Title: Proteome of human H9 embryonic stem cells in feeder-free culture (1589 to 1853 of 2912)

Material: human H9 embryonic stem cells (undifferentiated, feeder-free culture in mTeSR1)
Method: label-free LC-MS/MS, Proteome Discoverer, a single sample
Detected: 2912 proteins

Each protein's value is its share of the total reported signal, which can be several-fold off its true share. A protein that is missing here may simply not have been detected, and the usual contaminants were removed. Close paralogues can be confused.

LGMN; 26 ppm
POLR1A; 26 ppm
SARS1; 26 ppm
SLC4A7; 26 ppm
PPIH; 26 ppm
XRCC1; 26 ppm
LMAN2; 26 ppm
PAWR; 26 ppm
CDCA7L; 26 ppm
DBI; 26 ppm
HIBADH; 26 ppm
AP3M1; 26 ppm
PIN1; 26 ppm
CTSV; 26 ppm
LSM14B; 26 ppm
SNAPIN; 25 ppm
RTN3; 25 ppm
PLIN3; 25 ppm
GNB2; 25 ppm
SCAMP2; 25 ppm
BLMH; 25 ppm
UBAP2; 25 ppm
ZMYM3; 25 ppm
SFRP2; 25 ppm
LSM4; 25 ppm
CDH3; 25 ppm
COX7C; 25 ppm
RPF1; 25 ppm
PPIL3; 25 ppm
SRM; 25 ppm
SMC2; 25 ppm
RFC2; 25 ppm
MAGED2; 25 ppm
COPS8; 25 ppm
CHMP4B; 25 ppm
AQR; 25 ppm
PACSIN2; 25 ppm
CHAMP1; 25 ppm
OTUB1; 25 ppm
BRD3; 25 ppm
PDLIM7; 25 ppm
SMC4; 25 ppm
DNAJB11; 25 ppm
AP2A2; 24 ppm
ADD3; 24 ppm
YTHDF2; 24 ppm
TTLL12; 24 ppm
LLPH; 24 ppm
TRMT10C; 24 ppm
TRIR; 24 ppm
SPTLC1; 24 ppm
SRBD1; 24 ppm
SRPRA; 24 ppm
ADAM10; 24 ppm
NDUFB6; 24 ppm
MEAF6; 24 ppm
SNX27; 24 ppm
GLRX3; 24 ppm
RSF1; 24 ppm
PAK2; 24 ppm
MYO1C; 24 ppm
SEC23A; 24 ppm
PRKACA; 24 ppm
NOL10; 24 ppm
SEC13; 24 ppm
SLC7A5; 23 ppm
PBXIP1; 23 ppm
PHF6; 23 ppm
NDUFA4; 23 ppm
HGS; 23 ppm
ELAC2; 23 ppm
CLPTM1; 23 ppm
CCDC137; 23 ppm
EXOSC9; 23 ppm
SAP130; 23 ppm
UBE2D3; 23 ppm
SRPK1; 23 ppm
STXBP2; 23 ppm
IDH3A; 23 ppm
PFDN5; 23 ppm
DCAKD; 23 ppm
ATP6V1E1; 23 ppm
NDUFA8; 23 ppm
DHX36; 23 ppm
CMAS; 22 ppm
H3C15; 22 ppm
ZNF787; 22 ppm
ZNF281; 22 ppm
TPM2; 22 ppm
ANP32E; 22 ppm
MRPS35; 22 ppm
LRPAP1; 22 ppm
PRPSAP2; 22 ppm
PHPT1; 22 ppm
MRPL3; 22 ppm
RPUSD3; 22 ppm
FAM3C; 22 ppm
PIMREG; 22 ppm
AIDA; 22 ppm
GTF3C3; 22 ppm
GSS; 22 ppm
FABP5; 22 ppm
DBNL; 22 ppm
SUN1; 22 ppm
PPIE; 22 ppm
PRRC1; 21 ppm
ACAD8; 21 ppm
EML4; 21 ppm
ARGLU1; 21 ppm
CHAF1B; 21 ppm
KIF2A; 21 ppm
PAK4; 21 ppm
YTHDC1; 21 ppm
MORC2; 21 ppm
CNP; 21 ppm
OS9; 21 ppm
RCL1; 21 ppm
FLII; 21 ppm
OLA1; 21 ppm
PSMD10; 21 ppm
ASPH; 21 ppm
SSR3; 21 ppm
NUP88; 21 ppm
MT-ATP8; 21 ppm
UBAC2; 21 ppm
GPATCH4; 21 ppm
DNAJA3; 21 ppm
TUBG1; 21 ppm
ILVBL; 21 ppm
IST1; 21 ppm
CIAPIN1; 21 ppm
RFC3; 21 ppm
EMC10; 21 ppm
MRPS27; 21 ppm
ABI2; 21 ppm
APLP2; 21 ppm
SPINT1; 21 ppm
EEF1E1; 21 ppm
OGA; 21 ppm
NOB1; 21 ppm
PPP1CC; 20 ppm
SNX12; 20 ppm
FAHD2A; 20 ppm
LARS2; 20 ppm
ZSCAN10; 20 ppm
GATAD2B; 20 ppm
NDUFS8; 20 ppm
NDUFS5; 20 ppm
MRPL37; 20 ppm
HARS1; 20 ppm
PSME2; 20 ppm
EIF3G; 20 ppm
PFKL; 20 ppm
KIF20A; 20 ppm
TMSB10; 20 ppm
NUP37; 20 ppm
SMARCA1; 20 ppm
DPF2; 20 ppm
PRKAR1A; 20 ppm
GAR1; 20 ppm
AKR7A2; 20 ppm
MAT2B; 20 ppm
CPSF2; 20 ppm
AGRN; 20 ppm
GLOD4; 20 ppm
INA; 19 ppm
SRC; 19 ppm
TMSB4X; 19 ppm
GSTO1; 19 ppm
BZW2; 19 ppm
PRP4K; 19 ppm
FAM241B; 19 ppm
VTA1; 19 ppm
PITRM1; 19 ppm
CTDSPL2; 19 ppm
PDCD10; 19 ppm
MRPS18B; 19 ppm
EXOSC1; 19 ppm
EEF1A2; 19 ppm
GNAI3; 19 ppm
SUPT6H; 19 ppm
LAMB2; 19 ppm
MPHOSPH10; 19 ppm
DPYSL5; 19 ppm
NUP58; 19 ppm
WDR82; 19 ppm
MORF4L1; 19 ppm
LEMD2; 19 ppm
ABHD11; 19 ppm
H3-3A; 19 ppm
TOX4; 19 ppm
DCTN3; 19 ppm
LAS1L; 19 ppm
DCXR; 19 ppm
ARPC2; 18 ppm
GOLIM4; 18 ppm
NOSIP; 18 ppm
MRPS33; 18 ppm
ESF1; 18 ppm
SDAD1; 18 ppm
CTR9; 18 ppm
SNRPB2; 18 ppm
SCAF8; 18 ppm
MAPK1; 18 ppm
NUP160; 18 ppm
CENPF; 18 ppm
TAGLN; 18 ppm
ZMYM4; 18 ppm
UTF1; 18 ppm
STX4; 18 ppm
JARID2; 18 ppm
PSMB3; 18 ppm
FCF1; 18 ppm
TXNDC17; 18 ppm
MRPL47; 18 ppm
PPM1B; 18 ppm
MRPS5; 18 ppm
COPG1; 18 ppm
STAU2; 18 ppm
CPNE1; 18 ppm
BLVRB; 18 ppm
CRNKL1; 18 ppm
CETN2; 18 ppm
UBXN4; 18 ppm
MRPL53; 18 ppm
MRPL48; 18 ppm
ACAA1; 18 ppm
ECI2; 18 ppm
PRXL2A; 18 ppm
ARMCX1; 18 ppm
CD2AP; 18 ppm
DBT; 18 ppm
FYTTD1; 18 ppm
POLD2; 18 ppm
MRPL41; 17 ppm
CPT2; 17 ppm
FARSA; 17 ppm
RAB6A; 17 ppm
HAT1; 17 ppm
HEXA; 17 ppm
SCARB2; 17 ppm
NUDCD1; 17 ppm
HNRNPLL; 17 ppm
H2BC18; 17 ppm
PDP1; 17 ppm
BAG2; 17 ppm
RBFOX2; 17 ppm
CARS1; 17 ppm
CRK; 17 ppm
ZNF687; 17 ppm
USP9X; 17 ppm
PARD3; 17 ppm
NME1; 17 ppm
PAF1; 17 ppm
DHX8; 17 ppm
MRPL24; 17 ppm
RPRD1A; 17 ppm
PGM3; 17 ppm
POM121C; 17 ppm
BRK1; 17 ppm
MAP2K2; 17 ppm
MRPS14; 17 ppm
SNX1; 17 ppm
NUDT9; 17 ppm
CRKL; 17 ppm